== PF3D7_1420600 – Pantothenate kinase 1, putative, Plasmodium falciparum ==

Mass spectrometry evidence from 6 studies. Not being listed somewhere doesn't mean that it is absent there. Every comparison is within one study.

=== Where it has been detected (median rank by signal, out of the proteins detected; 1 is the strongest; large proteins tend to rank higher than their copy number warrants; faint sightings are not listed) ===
- asexual blood stage (Plasmodium falciparum with Homo sapiens)  rank 1400 of 5900 (1 study)
- cultured cells  rank 1400 of 3800 (2 studies, 1100 to 1700)
- cultured cells (Plasmodium falciparum with Homo sapiens)  rank 1300 of 2500 (1 study)
- gametocytes  rank 3000 of 4300 (1 study)

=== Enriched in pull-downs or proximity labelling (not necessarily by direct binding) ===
- PhIL1-BirA-GFP with biotin vs wild-type 3D7 with biotin, in streptavidin pull-downs from Plasmodium falciparum PfPhIL1-BirA-GFP blood-stage parasites vs streptavidin pull-downs from Plasmodium falciparum 3D7 blood-stage parasites: 2.1× (n=2)
- SPM3-BirA*-GFP pull-down vs parental control pull-down, in streptavidin pull-downs from Plasmodium falciparum 3D7-iGP stage III gametocytes grown in human erythrocytes: 2.8× (n=3)